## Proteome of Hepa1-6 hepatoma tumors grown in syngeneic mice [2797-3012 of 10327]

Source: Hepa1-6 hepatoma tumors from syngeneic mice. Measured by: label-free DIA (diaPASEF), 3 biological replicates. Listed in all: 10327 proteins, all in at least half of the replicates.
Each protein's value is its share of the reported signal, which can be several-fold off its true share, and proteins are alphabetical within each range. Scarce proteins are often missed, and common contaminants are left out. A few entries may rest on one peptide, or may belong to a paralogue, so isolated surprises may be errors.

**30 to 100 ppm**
ATP-binding cassette sub-family B member 6 (Abcb6); Long-chain-fatty-acid--CoA ligase 4 (Acsl4); Aminoacylase-1 (Acy1); Acireductone dioxygenase (Adi1); ADP-ribosylhydrolase ARH1 (Adprh); Afamin (Afm); 1-acyl-sn-glycerol-3-phosphate acyltransferase epsilon (Agpat5); Adenylate kinase isoenzyme 1 (Ak1); AP-3 complex subunit sigma-1 (Ap3s1); Apolipoprotein C-I (Apoc1); Aquaporin-11 (Aqp11); Rho GTPase-activating protein 23 (Arhgap23); ADP-ribosylation factor-like protein 2 (Arl2); Isoaspartyl peptidase/L-asparaginase (Asrgl1); Atlastin-2 (Atl2); V-type proton ATPase 116 kDa subunit a 1 (Atp6v0a1); V-type proton ATPase subunit D (Atp6v1d); BRISC and BRCA1-A complex member 2 (Babam2); Breast cancer anti-estrogen resistance protein 1 (Bcar1); BRCA2 and CDKN1A-interacting protein (Bccip); Cholinesterase (Bche); Golgi-resident adenosine 3',5'-bisphosphate 3'-phosphatase (Bpnt2); Lys-63-specific deubiquitinase BRCC36 (Brcc3); Bromodomain-containing protein 4 (Brd4); Coiled-coil domain-containing protein 22 (Ccdc22); Mitochondrial potassium channel (Ccdc51).
CD82 antigen (Cd82); Cell division cycle protein 23 homolog (Cdc23); Serine/threonine-protein kinase MRCK beta (Cdc42bpb); Cyclin-dependent kinase 6 (Cdk6); Cyclin-dependent kinase 4 inhibitor C (Cdkn2c); Chitinase domain-containing protein 1 (Chid1); Charged multivesicular body protein 3 (Chmp3); Cap-specific mRNA (nucleoside-2'-O-)-methyltransferase 1 (Cmtr1); CCR4-NOT transcription complex subunit 3 (Cnot3); CCR4-NOT transcription complex subunit 9 (Cnot9); COMM domain-containing protein 10 (Commd10); COMM domain-containing protein 2 (Commd2); COMM domain-containing protein 3 (Commd3); Ubiquinone biosynthesis protein COQ9, mitochondrial (Coq9); Carboxypeptidase Q (Cpq); Cleavage and polyadenylation specificity factor subunit 1 (Cpsf1); Complement component receptor 1-like protein (Cr1l); Cleavage stimulation factor subunit 1 (Cstf1); Cullin-4B (Cul4b); Cysteine-rich and transmembrane domain-containing protein 1 (Cystm1); dCTP pyrophosphatase 1 (Dctpp1); DCN1-like protein 1 (Dcun1d1); ATP-dependent RNA helicase DDX54 (Ddx54); Differentially expressed in FDCP 6 (Def6); ATP-dependent RNA helicase DHX8 (Dhx8); DIS3-like exonuclease 2 (Dis3l2).
Dynein axonemal assembly factor 5 (Dnaaf5); DnaJ homolog subfamily B member 4 (Dnajb4); 2-(3-amino-3-carboxypropyl)histidine synthase subunit 1 (Dph1); Protein Dr1 (Dr1); Dystrophin-related protein 2 (Drp2); Translation initiation factor eIF2B subunit beta (Eif2b2); Eukaryotic initiation factor 4A-II (Eif4a2); Eukaryotic translation initiation factor 4 gamma 3 (Eif4g3); Zinc phosphodiesterase ELAC protein 2 (Elac2); Engulfment and cell motility protein 1 (Elmo1); ER membrane protein complex subunit 6 (Emc6); Ribosomal RNA small subunit methyltransferase NEP1 (Emg1); Transcription and mRNA export factor ENY2 (Eny2); Erbin (Erbin); Endoplasmic reticulum-Golgi intermediate compartment protein 3 (Ergic3); Epithelial splicing regulatory protein 2 (Esrp2); Exocyst complex component 7 (Exoc7); Protein phosphatase EYA3 (Eya3); Acyl-CoA (8-3)-desaturase (Fads1); FAST kinase domain-containing protein 2, mitochondrial (Fastkd2); Fermitin family homolog 2 (Fermt2); FH1/FH2 domain-containing protein 1 (Fhod1); FK506-binding protein 15 (Fkbp15); Lysosomal acid glucosylceramidase (Gba1); PDZ domain-containing protein GIPC1 (Gipc1); Golgi-associated PDZ and coiled-coil motif-containing protein (Gopc).
GTP-binding protein 1 (Gtpbp1); Glycogen [starch] synthase, muscle (Gys1); Histone H1.1 (H1-1); Very-long-chain (3R)-3-hydroxyacyl-CoA dehydratase 2 (Hacd2); Probable E3 ubiquitin-protein ligase HERC4 (Herc4); GTPase HRas (Hras); Heat shock 70 kDa protein 13 (Hspa13); Interferon-induced transmembrane protein 2 (Ifitm2); Immunoglobulin kappa chain variable 6-17 (Igkv6-17); Integrin-linked kinase-associated serine/threonine phosphatase 2C (Ilkap); Inosine-5'-monophosphate dehydrogenase 1 (Impdh1); Bifunctional arginine demethylase and lysyl-hydroxylase JMJD6 (Jmjd6); Transcription factor JunB (Junb); KN motif and ankyrin repeat domain-containing protein 2 (Kank2); La-related protein 4 (Larp4); Lipase maturation factor 1 (Lmf1); Lysophosphatidylcholine acyltransferase 2 (Lpcat2); U6 snRNA-associated Sm-like protein LSm5 (Lsm5); Lymphocyte-specific protein 1 (Lsp1); Latexin (Lxn); Cell growth-regulating nucleolar protein (Lyar); Mitogen-activated protein kinase kinase kinase 20 (Map3k20); Mitogen-activated protein kinase 10 (Mapk10); Mini-chromosome maintenance complex-binding protein (Mcmbp); Transport and Golgi organization protein 1 homolog (Mia3); Migration and invasion enhancer 1 (Mien1).
MMS19 nucleotide excision repair protein homolog (Mms19); 3-mercaptopyruvate sulfurtransferase (Mpst); Large ribosomal subunit protein bL19m (Mrpl19); Large ribosomal subunit protein uL2m (Mrpl2); Large ribosomal subunit protein mL49 (Mrpl49); Large ribosomal subunit protein mL53 (Mrpl53); Small ribosomal subunit protein uS17m (Mrps17); Small ribosomal subunit protein uS2m (Mrps2); Small ribosomal subunit protein bS21m (Mrps21); Cytochrome b (Mt-Cyb); N-acetyl-D-glucosamine kinase (Nagk); Cytoplasmic protein NCK2 (Nck2); NADH dehydrogenase [ubiquinone] 1 alpha subcomplex subunit 12 (Ndufa12); Ubiquitin-like protein NEDD8 (Nedd8); Nestin (Nes); Cysteine desulfurase (Nfs1); Nucleolar protein 10 (Nol10); Nucleolar protein 14 (Nop14); NPC intracellular cholesterol transporter 1 (Npc1); Nucleoplasmin-3 (Npm3); Death domain-containing membrane protein NRADD (Nradd); 7-methylguanosine phosphate-specific 5'-nucleotidase (Nt5c3b); Nuclear pore membrane glycoprotein 210 (Nup210); tRNA N6-adenosine threonylcarbamoyltransferase (Osgep); Ubiquitin thioesterase otulin (Otulin); Poly(A) polymerase alpha (Papola).
Protein mono-ADP-ribosyltransferase PARP9 (Parp9); Ethanolamine-phosphate cytidylyltransferase (Pcyt2); Pyruvate dehydrogenase phosphatase regulatory subunit, mitochondrial (Pdpr); Peroxisomal membrane protein 11B (Pex11b); Phosphatidylinositol 4-kinase type 2-alpha (Pi4k2a); GPI-anchor transamidase component PIGS (Pigs); GPI-anchor transamidase component PIGU (Pigu); Lysosomal phospholipase A and acyltransferase (Pla2g15); Secretory phospholipase A2 receptor (Pla2r1); 1-phosphatidylinositol 4,5-bisphosphate phosphodiesterase beta-3 (Plcb3); Liprin-alpha-2 (Ppfia2); Protein phosphatase 1 regulatory subunit 21 (Ppp1r21); Serine/threonine-protein phosphatase 2A 56 kDa regulatory subunit epsilon isoform (Ppp2r5e); Guanine nucleotide-exchange factor SEC12 (Preb); Protein kinase C alpha type (Prkca); Ribose-phosphate pyrophosphokinase 2 (Prps2); Phosphoribosyl pyrophosphate synthase-associated protein 2 (Prpsap2); Protein PRRC2C (Prrc2c); Prostaglandin F2 receptor negative regulator (Ptgfrn); Prostaglandin reductase 2 (Ptgr2); Focal adhesion kinase 1 (Ptk2); Peroxidasin homolog (Pxdn); Paxillin (Pxn); Partner of Y14 and mago (Pym1); Ras-related protein Rab-32 (Rab32); Ras-related protein Rab-35 (Rab35).
Ras-related protein Rab-3D (Rab3d); Prenylated Rab acceptor protein 1 (Rabac1); RNA-binding protein 28 (Rbm28); RNA-binding motif, single-stranded-interacting protein 2 (Rbms2); Retinol dehydrogenase 11 (Rdh11); Homeobox protein Rhox5 (Rhox5); E3 ubiquitin-protein ligase BRE1A (Rnf20); RNA polymerase II-associated protein 3 (Rpap3); Ribonuclease P protein subunit p30 (Rpp30); RNA 3'-terminal phosphate cyclase (RtcA); Histone deacetylase complex subunit SAP18 (Sap18); Lysosome membrane protein 2 (Scarb2); Alpha-1-antitrypsin 1-5 (Serpina1e); Corticosteroid-binding globulin (Serpina6); Sialoadhesin (Siglec1); Spermine synthase (Sms); SNARE-associated protein Snapin (Snapin); Sorting nexin-27 (Snx27); Maspardin (Spg21); SLIT-ROBO Rho GTPase-activating protein 2 (Srgap2); Signal recognition particle 14 kDa protein (Srp14); Microtubule nucleation factor SSNA1 (Ssna1); Translocon-associated protein subunit beta (Ssr2); Signal transducing adapter molecule 2 (Stam2); Signal transducer and activator of transcription 2 (Stat2); Serine/threonine-protein kinase 3 (Stk3).
Striatin-interacting protein 1 (Strip1); Striatin-3 (Strn3); E3 ubiquitin-protein ligase CHIP (Stub1); Small ubiquitin-related modifier 3 (Sumo3); SUN domain-containing protein 2 (Sun2); Transcription elongation factor SPT4-A (Supt4h1a/Supt4h1b); Switch-associated protein 70 (Swap70); Phosphatidate cytidylyltransferase, mitochondrial (Tamm41); Tapasin-related protein (Tapbpl); TBC1 domain family member 17 (Tbc1d17); THO complex subunit 1 (Thoc1); Fructose-2,6-bisphosphatase TIGAR (Tigar); Transmembrane protein 126A (Tmem126a); Transmembrane protein 160 (Tmem160); Trafficking protein particle complex subunit 3 (Trappc3); tRNA (guanine(26)-N(2))-dimethyltransferase (Trmt1); tRNA methyltransferase 10 homolog C (Trmt10c); Tetraspanin-31 (Tspan31); Tetratricopeptide repeat protein 1 (Ttc1); Tubulin gamma-1 chain (Tubg1); Ubiquitin-conjugating enzyme E2 E1 (Ube2e1); E3 ubiquitin-protein ligase UHRF2 (Uhrf2); Protein unc-13 homolog D (Unc13d); von Hippel-Lindau disease tumor suppressor (Vhl); Vacuolar protein sorting-associated protein 11 homolog (Vps11); Vacuolar protein sorting-associated protein 28 homolog (Vps28).
Vesicle transport through interaction with t-SNAREs homolog 1B (Vti1b); WASH complex subunit 4 (Washc4); WW domain-binding protein 2 (Wbp2); WD repeat-containing protein 46 (Wdr46); X-ray repair cross-complementing protein 6 (Xrcc6); Transcriptional repressor protein YY1 (Yy1); Zinc finger CCCH domain-containing protein 15 (Zc3h15); Zinc finger protein ZPR1 (Zpr1).